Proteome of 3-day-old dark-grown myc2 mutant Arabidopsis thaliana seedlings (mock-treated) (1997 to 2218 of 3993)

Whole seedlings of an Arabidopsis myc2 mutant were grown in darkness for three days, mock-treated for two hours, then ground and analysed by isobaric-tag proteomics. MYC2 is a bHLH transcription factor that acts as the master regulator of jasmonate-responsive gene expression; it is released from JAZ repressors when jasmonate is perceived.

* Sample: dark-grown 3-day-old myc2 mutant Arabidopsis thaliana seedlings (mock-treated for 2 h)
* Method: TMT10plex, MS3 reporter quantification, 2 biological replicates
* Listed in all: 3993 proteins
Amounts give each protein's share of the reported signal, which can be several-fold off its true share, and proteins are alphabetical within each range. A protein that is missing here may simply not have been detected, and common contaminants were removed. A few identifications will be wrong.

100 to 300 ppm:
At1g07080 (Thioredoxin superfamily protein); AT2G19680 (Mitochondrial ATP synthase subunit G protein); At2g47780 (REF/SRPP-like protein At2g47780); At3g15090 (GroES-like zinc-binding alcohol dehydrogenase family protein); At3g15590 (Pentatricopeptide repeat-containing protein At3g15590, mitochondrial); AT3G54440 (glycoside hydrolase family 2 protein); AT4G36600.1 (Late embryogenesis abundant (LEA) protein); ATPC1 (ATP synthase gamma chain 1, chloroplastic); AXR1 (NEDD8-activating enzyme E1 regulatory subunit AXR1); BIO2 (Biotin synthase, mitochondrial); BRN1 (RNA-binding protein BRN1); CIA1 (Protein CIA1); CPSF160 (Cleavage and polyadenylation specificity factor subunit 1); GGP3 (Gamma-glutamyl peptidase 3); MAG5 (Protein transport protein SEC16A homolog); PMDH2 (Malate dehydrogenase 2, peroxisomal); PME36 (Probable pectinesterase/pectinesterase inhibitor 36); PRL1 (Protein pleiotropic regulatory locus 1); SSL8 (Protein STRICTOSIDINE SYNTHASE-LIKE 8); SYP61 (Syntaxin-61); UKL1 (Uridine/cytidine kinase UKL1, chloroplastic); URGT4 (UDP-rhamnose/UDP-galactose transporter 4); WAV2 (Alpha/beta hydrolase domain-containing protein WAV2).

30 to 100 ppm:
ABCI6 (ABC transporter I family member 6, chloroplastic); ACBP5 (Acyl-CoA-binding domain-containing protein 5); ACLA-3 (ATP-citrate synthase alpha chain protein 3); ACX1.2 (Putative peroxisomal acyl-coenzyme A oxidase 1.2); ADK (Adenylate kinase 1, chloroplastic); AGM2 (Arabinogalactan O-methyltransferase 2); AIG2B (Protein AIG2 B); AKR4C10 (Aldo-keto reductase family 4 member C10); ALAAT2 (Alanine aminotransferase 2, mitochondrial); AOR (NADPH-dependent alkenal/one oxidoreductase, chloroplastic); At1g03140 (splicing factor Prp18 family protein); At1g03900 (Uncharacterized protein At1g03900); At1g07990 (SIT4 phosphatase-associated family protein); At1g14210 (Ribonuclease T2 family protein); AT1G15140.1 (FAD/NAD(P)-binding oxidoreductase); AT1G23170 (Protein of unknown function DUF2359, transmembrane); At1g26460 (Pentatricopeptide repeat-containing protein At1g26460, mitochondrial); AT1G36390.2 (Co-chaperone GrpE family protein); At1g42960 (expressed protein localized to the inner membrane of the chloroplast.); AT1G45688.2 (unknown protein); At1g49140 (NADH dehydrogenase [ubiquinone] 1 beta subcomplex subunit 10-A); At1g54220 (Dihydrolipoyllysine-residue acetyltransferase component 3 of pyruvate dehydrogenase complex, mitochondrial); At1g61690 (phosphoinositide binding); At1g66530 (Arginine--tRNA ligase, cytoplasmic); AT1G70200.1 (RNA-binding (RRM/RBD/RNP motifs) family protein); At1g75220 (Sugar transporter ERD6-like 6); At1g79260 (Peroxynitrite isomerase Rv2717c); At2g18990 (Thioredoxin domain-containing protein 9 homolog).
AT2G30695 (FUNCTIONS IN: molecular_function unknown); AT2G32850 (Protein kinase superfamily protein); At2g33255 (Haloacid dehalogenase-like hydrolase domain-containing protein At2g33255); At2g33845 (Nucleic acid-binding, OB-fold-like protein); At2g36290 (alpha/beta-Hydrolases superfamily protein); At2g37690 (phosphoribosylaminoimidazole carboxylase, putative / AIR carboxylase, putative); At2g44920 (Thylakoid lumenal 15 kDa protein 1, chloroplastic); At2g46140 (Desiccation-related protein At2g46140); At2g47970 (NPL4-like protein 2); At3g03590 (SWIB/MDM2 domain superfamily protein); AT3G04710 (ankyrin repeat family protein); At3g04780 (PITH domain-containing protein At3g04780); At3g05190 (Branched-chain-amino-acid aminotransferase-like protein 1); AT3G07720.1 (Galactose oxidase/kelch repeat superfamily protein); AT3G15480.1 (Protein of unknown function (DUF1218)); At3g15710 (Peptidase S24/S26A/S26B/S26C family protein); At3g22850 (Aluminium induced protein with YGL and LRDR motifs); AT3G23640.2 (heteroglycan glucosidase 1); AT3G25150 (Nuclear transport factor 2 (NTF2) family protein with RNA binding (RRM-RBD-RNP motifs) domain); AT3G52990 (Pyruvate kinase family protein); AT3G56130 (biotin/lipoyl attachment domain-containing protein); AT4G00860.1 (Protein of unknown function (DUF1138)); AT4G08690 (Sec14p-like phosphatidylinositol transfer family protein); At4g12340 (copper ion binding); At4g17085 (Putative membrane lipoprotein); At4g17830 (Acetylornithine deacetylase); AT4G21105 (cytochrome-c oxidases); AT4G22285 (Ubiquitin C-terminal hydrolases superfamily protein).
At4g26870 (Aspartate--tRNA ligase 1, cytoplasmic); At4g28440 (Uncharacterized protein At4g28440); AT4G29260.1 (HAD superfamily, subfamily IIIB acid phosphatase); At4g39840 (unknown protein); At5g09880 (Splicing factor, CC1-like); AT5G11500 (unknown protein); AT5G11720.1 (Glycosyl hydrolases family 31 protein); At5g12960 (Putative glycosyl hydrolase of unknown function (DUF1680)); At5g14790 (ARM repeat superfamily protein); At5g15910 (NAD(P)-binding Rossmann-fold superfamily protein); At5g22100 (Probable RNA 3'-terminal phosphate cyclase-like protein); At5g23575 (Transmembrane CLPTM1 family protein); At5g24710 (Transducin/WD40 repeat-like superfamily protein); At5g27450 (Mevalonate kinase); AT5G35180 (Protein of unknown function (DUF1336)); AT5G35430.1 (Tetratricopeptide repeat (TPR)-like superfamily protein); At5g37475 (Translation initiation factor eIF3 subunit); At5g47570 (NADH dehydrogenase [ubiquinone] 1 beta subcomplex subunit 8, mitochondrial); At5g47890 (NADH dehydrogenase [ubiquinone] 1 alpha subcomplex subunit 2); At5g48480 (Uncharacterized protein At5g48480); At5g55050 (GDSL esterase/lipase At5g55050); At5g58090 (Glucan endo-1,3-beta-glucosidase 6); AT5G61240 (Leucine-rich repeat (LRR) family protein); AT5G64130 (cAMP-regulated phosphoprotein 19-related protein); At5g64400 ((thale cress) hypothetical protein); At5g65490 (Protein ecdysoneless homolog); AT5G66200.1 (armadillo repeat only 2); BCA5 (Beta carbonic anhydrase 5, chloroplastic).
BCAT6 (Branched-chain-amino-acid aminotransferase 6); BGAL6 (Beta-galactosidase 6); BOU (Mitochondrial carnitine/acylcarnitine carrier-like protein); CAD4 (Cinnamyl alcohol dehydrogenase 4); CCT6A (T-complex protein 1 subunit zeta 1); CDC48D (Cell division control protein 48 homolog D); CDC48E (Cell division control protein 48 homolog E); CRT3 (Calreticulin-3); CSN3 (COP9 signalosome complex subunit 3); CSP3 (Cold shock domain-containing protein 3); CSU1 (E3 ubiquitin-protein ligase CSU1); CWINV1 (Beta-fructofuranosidase, insoluble isoenzyme CWINV1); CYC1-2 (Cytochrome c1 2, heme protein, mitochondrial); CYCLASE1/CYCLASE3 (Cyclase-like protein 1); CYTB5-B (Cytochrome b5 isoform B); DHQS (3-dehydroquinate synthase, chloroplastic); DRM1 (Dormancy-associated protein 1); ENODL2 (Early nodulin-like protein 2); EXO70A1 (Exocyst complex component EXO70A1); FATA (Oleoyl-acyl carrier protein thioesterase 1, chloroplastic); FKBP42 (Peptidyl-prolyl cis-trans isomerase FKBP42); FLA13 (Fasciclin-like arabinogalactan protein 13); GAUT9 (Probable galacturonosyltransferase 9); GB210 (Nuclear pore complex protein GP210); GPX6 (Probable phospholipid hydroperoxide glutathione peroxidase 6, mitochondrial); GRXS15 (Monothiol glutaredoxin-S15, mitochondrial); HCF101 (Fe-S cluster assembly factor HCF101, chloroplastic); HRD3A (ERAD-associated E3 ubiquitin-protein ligase component HRD3A).
HSP70-8 (Heat shock 70 kDa protein 8); HTR2 (Histone H3.1); IQD2 (Protein IQ-DOMAIN 2); IQD31 (Protein IQ-DOMAIN 31); IVD (Isovaleryl-CoA dehydrogenase, mitochondrial); JAL11 (Jacalin-related lectin 11); KCS19 (3-ketoacyl-CoA synthase 19); KCS5 (3-ketoacyl-CoA synthase 5); LHCB1.3/LHCB2.1/LHCB2.2/… (Chlorophyll a-b binding protein 1, chloroplastic); LSM2 (Sm-like protein LSM2); MDC12.19 (Protein GET4); MORF2 (Multiple organellar RNA editing factor 2, chloroplastic); MORF9 (Multiple organellar RNA editing factor 9, chloroplastic); MPC1 (Mitochondrial pyruvate carrier 1); MPK17 (Mitogen-activated protein kinase 17); MRF1 (MA3 DOMAIN-CONTAINING TRANSLATION REGULATORY FACTOR 1); MSBP1 (Membrane steroid-binding protein 1); MSL9 (Mechanosensitive ion channel protein 9); MSRB2 (Peptide methionine sulfoxide reductase B2, chloroplastic); NAA10 (N-terminal acetyltransferase A complex catalytic subunit NAA10); NADP-ME4 (NADP-dependent malic enzyme 4, chloroplastic); NCBP (Eukaryotic translation initiation factor NCBP); NFD3 (Small ribosomal subunit protein uS11m); NIT3 (Nitrilase 3); NRAMP4 (Metal transporter Nramp4); NRP1 (Nodulin-related protein 1); NUP62 (Nuclear pore complex protein NUP62); NUP93A (Nuclear pore complex protein NUP93A).
OBAP2C (Oil body-associated protein 2C); OST1B (Dolichyl-diphosphooligosaccharide--protein glycosyltransferase subunit 1B); OVA5 (Lysine--tRNA ligase, chloroplastic/mitochondrial); PAM16L2 (Mitochondrial import inner membrane translocase subunit PAM16 like 2); PAP12 (Fe(3+)-Zn(2+) purple acid phosphatase 12); PAP13 (Probable plastid-lipid-associated protein 13, chloroplastic); PCNA2 (Proliferating cell nuclear antigen 2); PCS1 (Glutathione gamma-glutamylcysteinyltransferase 1); PDF2.1 (Defensin-like protein 4); PER73 (Peroxidase 73); PFD3 (Prefoldin subunit 3); PFK5 (ATP-dependent 6-phosphofructokinase 5, chloroplastic); PHB6 (Prohibitin-6, mitochondrial); PHS2 (Alpha-glucan phosphorylase 2, cytosolic); PNSL5 (Photosynthetic NDH subunit of lumenal location 5, chloroplastic); PP2A2/PP2A1 (Serine/threonine-protein phosphatase PP2A-2 catalytic subunit); PRMT10 (Protein arginine N-methyltransferase PRMT10); RAD52-2 (DNA repair RAD52-like protein 2, chloroplastic); RALFL22/RALFL33/RALF23 (Protein RALF-like 22); RANGAP2 (RAN GTPase-activating protein 2); RBP47A (Polyadenylate-binding protein RBP47A); RGP5 (Probable UDP-arabinopyranose mutase 5); RH3 (DEAD-box ATP-dependent RNA helicase 3, chloroplastic); RIDA (Reactive Intermediate Deaminase A, chloroplastic); RIN1 (RuvB-like protein 1); RPL10AA (Large ribosomal subunit protein uL1z); rpl14 (Large ribosomal subunit protein uL14c); RPL6 (Large ribosomal subunit protein uL6c).
RPN3B (26S proteasome non-ATPase regulatory subunit 3 homolog B); RPS20 (Small ribosomal subunit protein bS20c); RPS26C (Small ribosomal subunit protein eS26x); RPS6A (Small ribosomal subunit protein eS6z); rps7-A (Small ribosomal subunit protein uS7cz/uS7cy); SCD1 (DENN domain and WD repeat-containing protein SCD1); SCD2 (Coiled-coil domain-containing protein SCD2); SCPL1/SCPL2 (Serine carboxypeptidase-like 1); SEC23D (Protein transport protein SEC23 D); SH3P1 (SH3 domain-containing protein 1); SKIP (SNW/SKI-interacting protein); STR18 (Thiosulfate sulfurtransferase 18); STT3A (Dolichyl-diphosphooligosaccharide--protein glycosyltransferase subunit STT3A); SYP32 (Syntaxin-32); TFCB (Tubulin-folding cofactor B); TFIIS (Transcription elongation factor TFIIS); THAS1 (Thalianol synthase 1); TMN12 (Transmembrane 9 superfamily member 12); TOC132 (Translocase of chloroplast 132, chloroplastic); TOC34 (Translocase of chloroplast 34, chloroplastic); TTL (Uric acid degradation bifunctional protein TTL); U2A' (U2 small nuclear ribonucleoprotein A'); UBC27 (Ubiquitin-conjugating enzyme E2 27); UEV1C (Ubiquitin-conjugating enzyme E2 variant 1C); UGT73B4/UGT73B5 (UDP-glycosyltransferase 73B4); UPF1 (Regulator of nonsense transcripts 1 homolog); VPS2.1 (Vacuolar protein sorting-associated protein 2 homolog 1); VTC4 (Inositol-phosphate phosphatase).
XPO1 (Protein EXPORTIN 1A); Y3IP1 (Ycf3-interacting protein 1, chloroplastic); YCF54 (Protein YCF54, chloroplastic).